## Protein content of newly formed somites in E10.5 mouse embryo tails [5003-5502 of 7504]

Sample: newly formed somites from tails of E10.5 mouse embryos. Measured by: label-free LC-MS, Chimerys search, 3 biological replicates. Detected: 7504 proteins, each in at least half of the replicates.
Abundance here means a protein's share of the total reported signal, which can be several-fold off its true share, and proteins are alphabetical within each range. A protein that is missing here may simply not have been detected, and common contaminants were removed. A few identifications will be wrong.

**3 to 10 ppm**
Gene	Protein name
0610012G03Rik	RIKEN cDNA 0610012G03 gene
1700009N14Rik	GTP-binding nuclear protein Ran
Aagab	Alpha- and gamma-adaptin-binding protein p34
Abl2	Tyrosine-protein kinase
Actr5	Actin-related protein 5
Actr6	Actin-related protein 6
Adat2	tRNA-specific adenosine deaminase 2
Adnp2	Activity-dependent neuroprotector homeobox protein 2
Aebp2	Zinc finger protein AEBP2
Agpat4	1-acyl-sn-glycerol-3-phosphate acyltransferase delta
Ahcyl2	Putative adenosylhomocysteinase 3
Akap1	A-kinase anchor protein 1, mitochondrial
Akap10	A-kinase anchor protein 10, mitochondrial
Akr1c6	MCG9091, isoform CRA_d
Aldoc	Fructose-bisphosphate aldolase C
Amot	Angiomotin
Anapc16	Anaphase-promoting complex subunit 16
Ank2	Ankyrin-2
Ankmy2	Ankyrin repeat and MYND domain-containing protein 2
Ano6	Anoctamin-6
Apc	Adenomatosis polyposis coli
Apex2	DNA-(apurinic or apyrimidinic site) lyase
Apoa2	Apolipoprotein A-II
Aptx	Aptx protein
Arhgap12	Rho GTPase-activating protein 12
Arid4a	AT-rich interactive domain-containing protein 4A
Arl15	ADP-ribosylation factor-like protein 15
Arl2bp	ADP-ribosylation factor-like protein 2-binding protein
Arl5b	ADP-ribosylation factor-like 5B
Armcx3	Armadillo repeat-containing X-linked protein 3
Arnt	Aryl hydrocarbon receptor nuclear translocator
Arrb1	Beta-arrestin-1
Asap1	Arf-GAP with SH3 domain, ANK repeat and PH domain-containing protein 1
Ass1	Argininosuccinate synthase
Atg12	Ubiquitin-like protein ATG12
Atp11b	Phospholipid-transporting ATPase
Atp6ap2	Renin receptor
Atp6v0a2	V-type proton ATPase 116 kDa subunit a 2
Atpaf2	ATP synthase mitochondrial F1 complex assembly factor 2
Atxn3	Ataxin 3
Avl9	Late secretory pathway protein AVL9 homolog
B4galnt4	N-acetyl-beta-glucosaminyl-glycoprotein 4-beta-N-acetylgalactosaminyltransferase 1
Bach1	BTB and CNC homology 1
Bag4	BAG family molecular chaperone regulator 4
Bcap29	Putative uncharacterized protein
Bche	Cholinesterase
Bcl2l1	Bcl-x-gamma
Bcl7c	B-cell CLL/lymphoma 7 protein family member C
Bcor	BCL-6 corepressor
Bcs1l	Mitochondrial chaperone BCS1
Bloc1s5	Biogenesis of lysosome-related organelles complex 1 subunit 5
Blzf1	Putative uncharacterized protein
Bnip2	Putative uncharacterized protein
Brip1os	4632419I22Rik protein
Brms1l	Breast cancer metastasis-suppressor 1-like protein
Bsdc1	BSD domain-containing protein 1
Btbd2	BTB (POZ) domain-containing 2
Cacna2d1	Voltage-dependent calcium channel subunit alpha-2/delta-1
Caskin2	Caskin-2
Casp8	Caspase-8
Ccdc102a	Coiled-coil domain containing 102A
Ccdc117	Coiled-coil domain-containing protein 117
Ccdc51	Mitochondrial potassium channel
Ccdc59	Thyroid transcription factor 1-associated protein 26
Ccdc88c	Protein Daple
Ccdc90b	Coiled-coil domain-containing protein 90B, mitochondrial
Ccnb2	G2/mitotic-specific cyclin-B2
Ccnl1	Cyclin-L1
Ccnl2	Cyclin-L2
Cdc37l1	Hsp90 co-chaperone Cdc37-like 1
Cdh3	Cadherin-3
Cdk12	Cyclin-dependent kinase 12
Cdk8	Cyclin-dependent kinase 8
Cenpk	Centromere protein K
Cep104	Putative uncharacterized protein
Cep135	Centrosomal protein of 135 kDa
Cep78	Centrosomal protein of 78 kDa
Cers5	Ceramide synthase 5
Chchd1	Small ribosomal subunit protein mS37
Chchd5	Coiled-coil-helix-coiled-coil-helix domain-containing protein 5
Chkb	Choline/ethanolamine kinase
Chtf8	Chromosome transmission fidelity protein 8 homolog
Ciao2a	Cytosolic iron-sulfur assembly component 2A
Ciao3	Cytosolic iron-sulfur assembly component 3
Cir1	Corepressor interacting with RBPJ 1
Ckap2l	Cytoskeleton-associated protein 2-like
Cmip	C-Maf-inducing protein
Cnep1r1	Nuclear envelope phosphatase-regulatory subunit 1
Commd10	COMM domain-containing protein 10
Coro2b	Coronin-2B
Cox4i2	Cytochrome c oxidase subunit 4 isoform 2, mitochondrial
Cpne2	Copine-2
Crb2	Protein crumbs homolog 2
Creg1	Protein CREG1
Csnk1d	Casein kinase I isoform delta
Cuta	Protein CutA
cytb	Cytochrome b
Dcbld2	Discoidin, CUB and LCCL domain-containing protein 2
Ddrgk1	DDRGK domain-containing protein 1
Ddx28	Probable ATP-dependent RNA helicase DDX28
Ddx55	ATP-dependent RNA helicase DDX55
Ddx59	Probable ATP-dependent RNA helicase DDX59
Dennd10	DENN domain-containing protein 10
Dennd11	DENN domain-containing protein 11
Deptor	Depdc6-001
Derl1	Derlin
Dguok	Deoxyguanosine kinase, mitochondrial
Diaph3	MKIAA4117 protein
Dis3l	DIS3-like exonuclease 1
Dnaaf2	Protein kintoun
Dnajc1	DnaJ homolog subfamily C member 1
Dnajc25	DnaJ homolog subfamily C member 25
Dph1	2-(3-amino-3-carboxypropyl)histidine synthase subunit 1
Dph6	Diphthine--ammonia ligase
Dtnbp1	Dysbindin
Dus1l	tRNA-dihydrouridine(16/17) synthase
Dusp23	Dual specificity protein phosphatase 23
Dusp6	Dual specificity protein phosphatase
Dvl3	Segment polarity protein dishevelled homolog DVL-3
Dym	Dymeclin
E2f5	Transcription factor E2F5
Eef1akmt1	EEF1A lysine methyltransferase 1
Ehbp1	EH domain-binding protein 1
Eif4ebp1	Putative uncharacterized protein
Eif4ebp2	Eukaryotic translation initiation factor 4E-binding protein 2
Elavl2	ELAV-like protein
Elmod2	ELMO domain-containing protein 2
Eng	Endoglin
Enkd1	Enkurin domain-containing protein 1
Epn2	Epsin-2
Ercc1	DNA excision repair protein ERCC-1
Erg28	Ergosterol biosynthetic protein 28 homolog
Erlec1	Putative uncharacterized protein
Erlin1	Erlin-1
Esam	Endothelial cell-selective adhesion molecule
Esrp1	Epithelial-splicing regulatory protein 1
Evi5	Ecotropic viral integration site 5 protein
Exoc6b	Exocyst complex component 6B
Extl3	Exostoses (Multiple)-like 3
Fahd1	Oxaloacetate tautomerase FAHD1, mitochondrial
Fam32a	Protein FAM32A
Fbh1	Putative uncharacterized protein
Fermt1	Fermitin family homolog 1
Fibp	Acidic fibroblast growth factor intracellular-binding protein
Flcn	Folliculin
Foxred1	FAD-dependent oxidoreductase domain-containing protein 1
Fsd1l	FSD1-like protein
Fundc2	FUN14 domain-containing protein 2
Fv1	Friend virus susceptibility protein 1
Fxyd6	FXYD domain-containing ion transport regulator 6
Gaa	Lysosomal alpha-glucosidase
Gabpb2	GA-binding protein subunit beta-2
Gap43	Neuromodulin
Gas1	Growth arrest-specific protein 1
Gatad1	GATA zinc finger domain-containing protein 1
Gatb	Glutamyl-tRNA(Gln) amidotransferase subunit B, mitochondrial
Gbp7	Guanylate-binding protein 7
Gcc1	GRIP and coiled-coil domain-containing protein 1
Gemin7	Gem-associated protein 7
Gfpt2	Glutamine--fructose-6-phosphate aminotransferase [isomerizing] 2
Ggct	Gamma-glutamylcyclotransferase
Glb1	Beta-galactosidase
Gm1818	rRNA adenine N(6)-methyltransferase
Gnb4	Guanine nucleotide-binding protein subunit beta-4
Golga7	Golgin subfamily A member 7
Golm2	Protein GOLM2
Golph3l	Golgi phosphoprotein 3-like
Gorab	RAB6-interacting golgin
Gpatch11	G patch domain-containing protein 11
Gpn2	GPN-loop GTPase 2
Gps2	G protein pathway suppressor 2
Gstz1	Maleylacetoacetate isomerase
Gtf2h1	General transcription factor IIH subunit 1
Gtf3c6	General transcription factor 3C polypeptide 6
Guf1	Translation factor Guf1, mitochondrial
H6pd	GDH/6PGL endoplasmic bifunctional protein
Haus2	HAUS augmin-like complex subunit 2
Hdhd5	Haloacid dehalogenase-like hydrolase domain-containing 5
Hectd3	E3 ubiquitin-protein ligase HECTD3
Hexb	Beta-hexosaminidase
Hipk1	Homeodomain-interacting protein kinase 1
Hmbox1	Homeobox-containing protein 1
Hmces	Abasic site processing protein HMCES
Hmgn3	High mobility group nucleosome-binding domain-containing protein 3
Hmox1	Heme oxygenase 1
Hsd17b7	3-keto-steroid reductase/17-beta-hydroxysteroid dehydrogenase 7
Hyal2	Hyaluronidase
Ibtk	Inhibitor of Bruton tyrosine kinase
Ift122	Intraflagellar transport protein 122 homolog
Ift25	Intraflagellar transport protein 25 homolog
Ift27	Intraflagellar transport protein 27 homolog
Ift52	Intraflagellar transport protein 52 homolog
Igsf8	Immunoglobulin superfamily member 8
Ikbip	Inhibitor of nuclear factor kappa-B kinase-interacting protein
Impa2	Putative uncharacterized protein
Inip	SOSS complex subunit C
Ints15	Integrator complex subunit 15
Ip6k1	Kinase
Irs1	Insulin receptor substrate 1
Irs2	Insulin receptor substrate 2
Itm2c	Integral membrane protein 2C
Itpr1	Inositol 1,4,5-trisphosphate-gated calcium channel ITPR1
Jagn1	Protein jagunal homolog 1
Kansl2	KAT8 regulatory NSL complex subunit 2
Kansl3	KAT8 regulatory NSL complex subunit 3
Kctd20	BTB/POZ domain-containing protein KCTD20
Kdelr1	ER lumen protein-retaining receptor 1
Kdm2b	Lysine-specific demethylase 2B
Kif14	Kif14 protein
Kif16b	Kinesin superfamily protein 16B
Kif26b	Kinesin-like protein KIF26B
Kirrel1	Kin of IRRE-like protein 1
Klhl25	Kelch-like protein 25
Kmt2b	Histone-lysine N-methyltransferase
Kmt5c	Histone-lysine N-methyltransferase KMT5C
Knl1	Outer kinetochore KNL1 complex subunit KNL1
L3mbtl3	Lethal(3)malignant brain tumor-like protein 3
Lactb	Lactamase, beta
Lad1	Ladinin-1
Lama4	Laminin subunit alpha-4
Lamtor4	Ragulator complex protein LAMTOR4
Lamtor5	Ragulator complex protein LAMTOR5
Lats1	Serine/threonine-protein kinase LATS1
Lca5	Lebercilin
Lemd3	Inner nuclear membrane protein Man1
Lias	Lipoyl synthase, mitochondrial
Lifr	Leukemia inhibitory factor receptor
Llgl2	Lethal(2) giant larvae protein homolog 2
Lpar6	Lysophosphatidic acid receptor 6
Lpcat3	Lysophospholipid acyltransferase 5
Lrig1	Leucine-rich repeats and immunoglobulin-like domains protein 1
Lrrc14	Leucine-rich repeat-containing protein 14
Lyplal1	Lysophospholipase-like protein 1
Mafg	Transcription factor MafG
Man2b2	Epididymis-specific alpha-mannosidase
Map1lc3a	Microtubule-associated protein 1 light chain 3 alpha
Map3k3	Mitogen-activated protein kinase kinase kinase 3
Map6	Microtubule-associated protein 6
Mapk12	Mitogen-activated protein kinase 12
Mapk6	Mitogen-activated protein kinase 6
Marf1	Meiosis regulator and mRNA stability factor 1
Mars2	Methionine-tRNA synthetase 2 (Mitochondrial)
Mb21d2	MCG125361, isoform CRA_a
Mbip	MAP3K12-binding inhibitory protein 1
Mbnl1	Muscleblind-like protein 1
Mboat2	Membrane-bound glycerophospholipid O-acyltransferase 2
Med10	Mediator of RNA polymerase II transcription subunit 10
Med13	Mediator of RNA polymerase II transcription subunit 13
Med28	Mediator of RNA polymerase II transcription subunit 28
Med30	Mediator of RNA polymerase II transcription subunit 30
Med31	Mediator of RNA polymerase II transcription subunit 31
Mex3d	RNA-binding protein MEX3D
Mfn2	Putative uncharacterized protein
Mgat1	Mannoside acetylglucosaminyltransferase 1, isoform CRA_a
Mis12	Protein MIS12 homolog
mKIAA0770	MKIAA0770 protein
Mob2	MOB kinase activator 2
Mocs1	Molybdenum cofactor biosynthesis protein 1
Mocs2	Molybdopterin synthase sulfur carrier subunit
Mospd2	Motile sperm domain-containing protein 2
Mpnd	MPN domain-containing protein
Mpp7	MAGUK p55 subfamily member 7
Mrm3	rRNA methyltransferase 3, mitochondrial
Mrpl18	Large ribosomal subunit protein uL18m
Msantd2	Myb/SANT-like DNA-binding domain-containing protein 2
Msl1	Male-specific lethal 1 homolog
Msrb3	Methionine-R-sulfoxide reductase B3, mitochondrial
Mtcl1	Microtubule cross-linking factor 1
Mtpap	Poly(A) RNA polymerase, mitochondrial
Myo6	Unconventional myosin-VI
Mzt2	Mitotic-spindle organizing protein 2
Nadk	NAD kinase
Naf1	H/ACA ribonucleoprotein complex non-core subunit NAF1
Ndufaf5	Arginine-hydroxylase NDUFAF5, mitochondrial
Ndufb11	NADH dehydrogenase [ubiquinone] 1 beta subcomplex subunit 11, mitochondrial
Nedd4l	E3 ubiquitin-protein ligase NEDD4-like
Nfatc4	Nuclear factor of activated T-cells, cytoplasmic 4
Nfyb	Putative uncharacterized protein
Nkiras2	NF-kappa-B inhibitor-interacting Ras-like protein 2
Nova2	RNA-binding protein Nova-2
Nr2c1	Nuclear receptor subfamily 2 group C member 1
Nr2f6	Nuclear receptor subfamily 2 group F member 6
Nrde2	Nuclear exosome regulator NRDE2
Nsun6	tRNA (cytosine(72)-C(5))-methyltransferase NSUN6
Ntpcr	Cancer-related nucleoside-triphosphatase homolog
Ocrl	Inositol polyphosphate 5-phosphatase OCRL
Odf2	Outer dense fiber protein 2
P03987	Ig gamma-3 chain C region
P3h4	Putative uncharacterized protein
Pabpc4l	Polyadenylate-binding protein 5
Pacs2	Phosphofurin acidic cluster sorting protein 2
Pan3	PAN2-PAN3 deadenylation complex subunit Pan3
Parvb	Parvin, beta
Pax3	Putative uncharacterized protein
Pcgf6	Polycomb group RING finger protein 6
Pctp	Phosphatidylcholine transfer protein
Pdcd2l	Programmed cell death protein 2-like
Pdrg1	Putative uncharacterized protein
Pdzd11	PDZ domain-containing protein 11
Per1	MKIAA0482 protein
Pex13	Peroxisomal membrane protein PEX13
Pex6	Peroxisomal ATPase PEX6
Pfkp	ATP-dependent 6-phosphofructokinase
Phc1	Polyhomeotic-like protein 1
Phf8	Histone lysine demethylase PHF8
Phyhipl	Phytanoyl-CoA hydroxylase-interacting protein-like
Pi4k2a	Phosphatidylinositol 4-kinase type 2-alpha
Piezo1	Piezo-type mechanosensitive ion channel component 1
Pigk	GPI-anchor transamidase
Pik3r2	Phosphatidylinositol 3-kinase regulatory subunit beta
Pir	Pirin
Pitpnc1	Cytoplasmic phosphatidylinositol transfer protein 1
Pitpnm2	Membrane-associated phosphatidylinositol transfer protein 2
Pkd2	Polycystin-2
Pld3	5'-3' exonuclease PLD3
Plekha1	Pleckstrin homology domain-containing family A member 1
Plpp3	Phospholipid phosphatase 3
Plxnd1	Plexin-D1
Pnpo	Pyridoxine-5'-phosphate oxidase
Poc1a	POC1 centriolar protein homolog A
Polr2m	DNA-directed RNA polymerase II subunit GRINL1A
Polrmt	DNA-directed RNA polymerase
Pon3	Serum paraoxonase/lactonase 3
Pop5	Ribonuclease P/MRP protein subunit POP5
Ppl	Periplakin
Ppp2r3a	3222402P14Rik protein
Prdm10	PR domain zinc finger protein 10
Prdm2	PR domain-containing 2, with ZNF domain
Prkd2	Serine/threonine-protein kinase D2
Prodh	Proline dehydrogenase 1, mitochondrial
Prpf40b	PRP40 pre-mRNA processing factor 40 homolog B (Yeast)
Psrc1	Proline/serine-rich coiled-coil protein 1
Ptcd1	Putative uncharacterized protein
Ptdss2	Phosphatidylserine synthase 2
Ptgr2	Prostaglandin reductase 2
Ptgs1	Prostaglandin G/H synthase 1
Ptpmt1	Putative uncharacterized protein
Pygm	Glycogen phosphorylase, muscle form
Pygo2	Pygopus 2
Q3U6N9	UPF0488 protein C8orf33 homolog
Q8C168	Acyl-coenzyme A oxidase
Qprt	Nicotinate-nucleotide pyrophosphorylase [carboxylating]
Qsox2	Sulfhydryl oxidase 2
R3hcc1	R3H and coiled-coil domain-containing protein 1
Rab24	RAB24, member RAS oncogene family
Rab3ip	RAB3A interacting protein, isoform CRA_b
Rab9	MCG116026, isoform CRA_a
Rabac1	Prenylated Rab acceptor protein 1
Rabepk	Rab9 effector protein with kelch motifs
Rad51ap1	RAD51-associated protein 1
Raet1d	Retinoic acid early-inducible protein 1-delta
Ralgapa1	Ral GTPase-activating protein subunit alpha-1
Rassf2	Ras association domain-containing protein 2
Rassf8	Ras association domain-containing protein 8
Rbis	Ribosomal biogenesis factor
Rbmx2	RNA-binding motif protein, X-linked 2
Rbpms2	RNA-binding protein with multiple splicing 2
Rc3h1	Roquin-1
Rchy1	RING finger and CHY zinc finger domain-containing protein 1
Reck	Reck protein
Relch	RIKEN cDNA 2310035C23 gene
Rell1	RELT-like protein 1
Rint1	RAD50-interacting protein 1
Rlf	Rearranged L-myc fusion sequence
Rmdn3	Regulator of microtubule dynamics protein 3
Rnf130	E3 ubiquitin-protein ligase RNF130
Rnpc3	RNA-binding region-containing protein 3
Rps6ka5	Ribosomal protein S6 kinase alpha-5
Rpusd4	Pseudouridylate synthase RPUSD4, mitochondrial
Rsbn1l	MCG120108, isoform CRA_a
S1pr3	Sphingosine 1-phosphate receptor 3
Samd1	Sterile alpha motif domain-containing protein 1
Sap30l	Histone deacetylase complex subunit SAP30L
Scarb2	Lysosome membrane protein 2
Scnm1	Sodium channel modifier 1
Sema4b	Semaphorin-4B
Senp8	Sentrin-specific protease 8
Serpinb9b	Serpin domain-containing protein
Serpinc1	Antithrombin
Serpinf2	Serine (Or cysteine) peptidase inhibitor, clade F, member 2, isoform CRA_c
Shf	SH2 domain-containing adapter protein F
Shprh	E3 ubiquitin-protein ligase SHPRH
Shroom2	Protein Shroom2
Sipa1	Signal-induced proliferation-associated protein 1
Sirt6	NAD-dependent protein deacylase sirtuin-6
Six1	Putative uncharacterized protein
Ska3	SKA complex subunit 3
Slc12a9	Solute carrier family 12 member 9
Slc25a15	Putative uncharacterized protein
Slc27a4	Long-chain fatty acid transport protein 4
Slc30a7	Zinc transporter 7
Slc35a1	CMP-sialic acid transporter
Slc35e1	Solute carrier family 35 member E1
Slc38a4	Sodium-coupled neutral amino acid transporter 4
Slc39a6	Zinc transporter ZIP6
Slf1	SMC5-SMC6 complex localization factor protein 1
Smad1	Mothers against decapentaplegic homolog 1
Smg9	Nonsense-mediated mRNA decay factor SMG9
Sorbs3	Vinexin
Sp8	Sp8 protein
Spg21	Maspardin
Spg7	Mitochondrial inner membrane m-AAA protease component paraplegin
Spryd7	SPRY domain-containing protein 7
Srebf2	Sterol regulatory element-binding protein 2
Ssna1	Microtubule nucleation factor SSNA1
Stim2	Stim2 protein
Sting1	Stimulator of interferon genes protein
Ston1	Stonin-1
Stra6	Stimulated by retinoic acid gene 6 protein
Strada	STE20-related kinase adapter protein alpha
Stx4	Syntaxin-4
Sufu	Suppressor of fused homolog
Sun1	SUN domain-containing protein 1
Supt7l	STAGA complex 65 subunit gamma
Tab2	TGF-beta-activated kinase 1 and MAP3K7-binding protein 2
Tacc1	Transforming acidic coiled-coil-containing protein 1
Taf1	Transcription initiation factor TFIID subunit
Taf12	Transcription initiation factor TFIID subunit 12
Taf6l	TAF6-like RNA polymerase II p300/CBP-associated factor-associated factor 65 kDa subunit 6L
Taf7	Transcription initiation factor TFIID subunit 7
Tatdn1	Deoxyribonuclease TATDN1
Tbc1d10a	TBC1 domain family member 10A
Tbc1d22a	TBC1 domain family member 22A
Tbpl1	TATA box-binding protein-like 1
Tcf15	Transcription factor 15
Tefm	Transcription elongation factor, mitochondrial
Thtpa	Thiamine-triphosphatase
Timm10	Mitochondrial import inner membrane translocase subunit Tim10
Timm10b	Mitochondrial import inner membrane translocase subunit Tim10 B
Tipin	TIMELESS-interacting protein
Tm9sf1	Transmembrane 9 superfamily member 1
Tmco6	Transmembrane and coiled-coil domain-containing protein 6
Tmem109	Voltage-gated monoatomic cation channel TMEM109
Tmem131l	Transmembrane protein 131-like
Tmem230	Transmembrane protein 230
Tnip1	TNFAIP3-interacting protein 1
Tomm7	Mitochondrial import receptor subunit TOM7 homolog
Tonsl	Nuclear factor of kappa light polypeptide gene enhancer in B-cells inhibitor-like 2
Tor1a	Putative uncharacterized protein
Tpd52	Tumor protein D52
Tprg1l	Tumor protein p63-regulated gene 1-like protein
Traf2	Putative uncharacterized protein
Trafd1	TRAF-type zinc finger domain-containing protein 1
Trappc2l	Trafficking protein particle complex subunit 2-like protein
Triap1	TP53-regulated inhibitor of apoptosis 1
Trim35	Tripartite motif-containing 35
Trim41	E3 ubiquitin-protein ligase TRIM41
Tsen54	tRNA-splicing endonuclease subunit Sen54
Tsr3	18S rRNA aminocarboxypropyltransferase
Ttc12	Tetratricopeptide repeat protein 12
Ttc21b	Tetratricopeptide repeat protein 21B
Ttc33	Tetratricopeptide repeat protein 33
Ttc38	Tetratricopeptide repeat protein 38
Twnk	Twinkle mtDNA helicase
Txnrd3	Thioredoxin reductase 3
Tyw3	tRNA wybutosine-synthesizing protein 3 homolog
Ubac1	Ubiquitin-associated domain-containing protein 1
Ubap1	Ubiquitin-associated protein 1
Ube2d3	Ubiquitin-conjugating enzyme E2 D3
Ufsp2	Ufm1-specific protease 2
Uqcc3	MCG17864, isoform CRA_b
Usb1	U6 snRNA phosphodiesterase
USF1	USF1 protein
Usp22	Ubiquitin carboxyl-terminal hydrolase 22
Usp38	Ubiquitin carboxyl-terminal hydrolase 38
Usp50	Putative ubiquitin carboxyl-terminal hydrolase 50
Uxs1	UDP-glucuronic acid decarboxylase 1
Vhl	Putative uncharacterized protein
Vill	Villin-like protein
Vps72	Vacuolar protein sorting-associated protein 72 homolog
Vrk3	Serine/threonine-protein kinase VRK3
Vwa8	von Willebrand factor A domain-containing protein 8
Washc3	WASH complex subunit 3
Wdr83	WD repeat domain-containing protein 83
Wdr91	WD repeat-containing protein 91
Wipf1	WAS/WASL-interacting protein family member 1
Wwp2	E3 ubiquitin-protein ligase
Zbtb12	Zinc finger and BTB domain containing 12
Zbtb2	Zinc finger and BTB domain containing 2
Zdhhc20	Palmitoyltransferase ZDHHC20
Zdhhc5	Palmitoyltransferase ZDHHC5
Zfand3	AN1-type zinc finger protein 3
Zfp106	Zinc finger protein 106
Zfp266	Zinc finger protein 266
Zfp280b	C2H2-type domain-containing protein
Zfp334	Zinc finger protein 334
Zfp37	Zinc finger protein 37
Zfp384	Zfp384 protein
Zfp444	Zinc finger protein 444
Zfp518b	Zinc finger protein 518B
Zfp57	Zinc finger protein 57
Zfp825	Zinc finger protein 825
Zic3	Zinc finger protein ZIC 3
Znf143	Zinc finger protein 143
Znf451	E3 SUMO-protein ligase ZNF451
Znf48	Zinc finger protein 48
Znf608	Zinc finger protein 608
Znf740	Zinc finger protein 740
Znf768	Zinc finger protein 768
Zscan26	Zinc finger and SCAN domain-containing protein 26